PEBP1 (Uncharacterized protein) in Gallus gallus [A0A8V0ZTA5]

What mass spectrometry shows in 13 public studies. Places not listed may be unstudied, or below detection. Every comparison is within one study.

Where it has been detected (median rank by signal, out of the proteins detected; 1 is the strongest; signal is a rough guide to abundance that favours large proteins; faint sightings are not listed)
• midbrain	rank 48 of 5800 (1 study)
• brain	rank 110 of 6300 (1 study)
• liver	rank 170 of 3300 (2 studies, 170 to 180)
• breast muscle	rank 100 of 840 (2 studies)
• chondrogenic micromass culture	rank 310 of 5900 (1 study)
• skeletal muscle	rank 140 of 1000 (1 study)
• DT40 cells	rank 320 of 5100 (2 studies, 200 to 450)
• embryonic fibroblasts	rank 300 of 2300 (1 study)
• blood plasma	rank 180 of 660 (1 study)
• bursa of Fabricius (Gallus gallus with Reticuloendotheliosis virus)	rank 760 of 5600 (1 study)

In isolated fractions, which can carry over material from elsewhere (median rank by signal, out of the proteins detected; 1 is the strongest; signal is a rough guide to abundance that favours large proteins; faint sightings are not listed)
• pectoralis major muscle, sarcoplasmic reticulum	rank 96 of 1700 (1 study)
• DT40 cells, chromatin	rank 720 of 5700 (1 study)

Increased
• day 6 vs day 1 of chondrogenic culture, in chondrogenic micromass cultures from chicken embryonic limb bud chondroprogenitor cells: 1.9-fold (n=3)